Title: CHLRE_06g288700v5 D-lactate dehydrogenase (cytochrome) in Chlamydomonas reinhardtii

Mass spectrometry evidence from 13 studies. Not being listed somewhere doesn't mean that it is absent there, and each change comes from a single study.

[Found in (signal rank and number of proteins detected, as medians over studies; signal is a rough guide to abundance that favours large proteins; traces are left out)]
  cultured cells  rank 380 of 2400 (10 studies, middle half 210 to 500)

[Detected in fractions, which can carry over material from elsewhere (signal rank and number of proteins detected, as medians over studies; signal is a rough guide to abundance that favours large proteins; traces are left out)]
  cultured cells, membranes  rank 64 of 1800 (1 study)
  thylakoids, BN-PAGE gel region  rank 65 of 820 (1 study)
  cultured cells, thylakoids  rank 200 of 2200 (1 study)
  cultured cells, thylakoid membranes  rank 190 of 1300 (1 study)